Danio rerio pcyox1l – Prenylcysteine oxidase 1-like isoform X1

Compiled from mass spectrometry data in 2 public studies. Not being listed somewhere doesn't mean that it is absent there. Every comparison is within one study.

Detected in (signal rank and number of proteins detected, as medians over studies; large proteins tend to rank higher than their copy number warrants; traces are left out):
• embryo  no. 3300 of 7700 (1 study)
• PAC2 cells  no. 3100 of 6400 (1 study)

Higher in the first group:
• day 28 (late stationary phase) vs day 4 (early exponential phase) — zebrafish PAC2 embryonic cell line cultured cells — 1.5× (n=3)